## Ddx4 (ATP-dependent RNA helicase DDX4) in Mus musculus

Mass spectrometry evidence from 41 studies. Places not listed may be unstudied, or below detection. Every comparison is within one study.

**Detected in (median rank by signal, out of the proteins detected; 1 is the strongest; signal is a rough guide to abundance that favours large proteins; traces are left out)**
round spermatids; rank 110 of 6100 (2 studies, 55 to 170)
testis; rank 150 of 5200 (9 studies, middle half 140 to 200)
spermatogonia; rank 260 of 5900 (2 studies, 230 to 290)
germinal vesicle oocytes; rank 310 of 3800 (2 studies, 270 to 340)
spermatocytes; rank 440 of 7000 (1 study)
lung adenocarcinoma cells; rank 890 of 5500 (1 study)
full-grown oocytes; rank 750 of 3200 (2 studies, 350 to 1100)
mini-oocytes; rank 1100 of 6000 (1 study)
oocytes; rank 870 of 2800 (6 studies, 64 to 1400)
1-cell embryo; rank 870 of 2500 (1 study)
MII oocytes; rank 1400 of 5200 (3 studies, 720 to 2100)
late 1-cell embryo; rank 1900 of 5200 (2 studies, 1300 to 2400)
cortical GFP-negative cells; rank 1800 of 4700 (1 study)
tendon; rank 1300 of 2300 (1 study)
late 2-cell embryo; rank 2100 of 5200 (2 studies, 1500 to 2600)
4-cell embryo; rank 1700 of 3600 (2 studies, 790 to 2600)
colon (Mus musculus with Citrobacter rodentium); rank 2000 of 4700 (1 study)
morula; rank 2100 of 4300 (2 studies, 900 to 3300)
heart; rank 3400 of 5500 (1 study)
NIH-3T3 cells; rank 3700 of 5700 (1 study)
ovary; rank 5100 of 7900 (1 study)

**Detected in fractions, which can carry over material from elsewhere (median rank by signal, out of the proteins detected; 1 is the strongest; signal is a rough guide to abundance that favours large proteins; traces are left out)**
pachytene/diplotene/diakinesis spermatocytes, chromatin; rank 73 of 2000 (1 study)
testis, 80S ribosomes; rank 140 of 1400 (1 study)
embryonic stem cells, chromatin; rank 1000 of 7900 (1 study)

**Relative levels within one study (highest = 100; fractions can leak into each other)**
MII oocytes 100, late 1-cell embryo 85, late 2-cell embryo 73, 4-cell embryo 68, down to blastocyst 26

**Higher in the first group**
mouse embryonic stem cells (E14TG2a) differentiated towards epiblast-like cells; 48 h of epiblast-like cell induction vs untreated: quantified only in 48 h (n=4)
mouse embryonic stem cells (E14TG2a) differentiated towards epiblast-like cells; 72 h of epiblast-like cell induction vs untreated: quantified only in 72 h (n=4)
mouse MH22a hepatoma cells; tirapazamine-resistant subline (kept in 5 µM tirapazamine) vs parental line: 1.3x (n=3)
oocytes isolated from mouse ovaries; postnatal day 5 vs day 2: 6.1x (n=6)
sorted male germ cells from mouse testis; early pachytene vs zygotene spermatocytes: 1.9x (n=3)

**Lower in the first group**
blastocysts from C57BL/6J female x PWK/PhJ male mice, cultured in vitro from 8-cell embryos vs full-grown oocytes of C57BL/6J female mice; blastocyst vs full-grown oocyte: quantified only in Full-grown oocyte (n=2)
46C mouse embryonic stem cells; 2i + LIF medium vs serum + LIF medium: 2.1x (n=2)
liver of BALB/c nude mice; SEKI melanoma xenograft cachexia vs tumour-free controls, females: 1.5x (n=2)
liver of BALB/c nude mice; SEKI melanoma xenograft cachexia vs tumour-free controls, males: 1.4x (n=2)
oocytes isolated from mouse ovaries; postnatal day 15 vs day 10: 3.6x (n=6)
oocytes isolated from mouse ovaries; postnatal day 21 vs day 15: 1.6x (n=6)
testis of 11-month-old male mice; human aromatase overexpression (AROM+) vs wild type: 1.9x (n=3)
testis of six-week-old male C57 mice; NHWD870 (4 mg/kg, 3 weeks) vs untreated: 1.4x (n=3)
testes of postnatal day 14 mice; Stra8-Cre Rnu11 (U11 snRNA) knockout vs control: 2.1x (n=3)

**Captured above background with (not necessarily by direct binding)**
immunoprecipitates from wild-type E16.5 foetal testes of mice; anti-TPR IP vs control rabbit serum IP: 2.8x (n=3)

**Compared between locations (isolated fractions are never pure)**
Mus musculus; GFP-positive interneurons vs GFP-negative cells, both sham: 1.9x lower (n=6)